Sus scrofa Proteasome subunit beta (PSMB2)

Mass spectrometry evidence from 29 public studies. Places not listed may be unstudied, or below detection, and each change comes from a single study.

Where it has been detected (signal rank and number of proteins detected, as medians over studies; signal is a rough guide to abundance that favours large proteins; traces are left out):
IPEC-J2 cells (Sus scrofa with Salmonella enterica) — #230 of 2100 (1 study)
fermented sausage (Sus scrofa with Lactococcus lactis) — #230 of 1900 (1 study)
pancreatic ductal organoids — #680 of 8300 (1 study)
IPEC-J2 cells — #420 of 2000 (1 study)
oocytes — #420 of 1700 (1 study)
sperm — #510 of 1700 (1 study)
pancreas — #1000 of 6500 (2 studies, 900 to 1200)
cerebral cortex — #970 of 4600 (1 study)
liver — #910 of 3700 (2 studies, 860 to 950)
longissimus dorsi muscle — #1100 of 5100 (1 study)
lung — #1000 of 4600 (1 study)
blood plasma — #500 of 1000 (1 study)
sperm — #610 of 1500 (2 studies, 430 to 780)
lung — #1100 of 4200 (2 studies, 510 to 1600)
heart left ventricle — #1000 of 3500 (1 study)
pituitary gland — #1500 of 6400 (1 study)
caudate nucleus — #1400 of 5100 (1 study)
duodenum — #1200 of 3500 (1 study)
small intestine submucosa — #760 of 1300 (1 study)
skeletal muscle — #1200 of 3000 (1 study)
heart — #1100 of 2400 (1 study)
lung lower lobe — #1300 of 3200 (1 study)
ileum — #1400 of 3300 (1 study)
lung upper lobe — #1400 of 2900 (1 study)
jejunum — #1500 of 3500 (1 study)
stomach pylorus — #1400 of 3000 (1 study)
artery — #1200 of 2100 (1 study)
endometrium — #2000 of 5100 (1 study)
stomach fundus — #1400 of 2400 (1 study)
proximal colon — #1900 of 3500 (1 study)
kidney — #1900 of 3300 (1 study)
airway leukocytes — #1700 of 2400 (1 study)
distal colon — #2000 of 3200 (1 study)
cecum — #2300 of 3500 (1 study)

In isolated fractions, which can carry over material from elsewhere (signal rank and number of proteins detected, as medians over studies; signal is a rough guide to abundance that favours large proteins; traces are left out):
blood plasma, depleted of abundant proteins — #260 of 1100 (1 study)
liver, microsomes — #350 of 1800 (1 study)

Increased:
longissimus dorsi muscle of large-body Lijiang pigs | 6 months vs 0 months old, large-body Lijiang pigs | 2.4× (n=3)
longissimus dorsi muscle of small-body Lijiang pigs | 6 months vs 0 months old, small-body Lijiang pigs | 3× (n=3)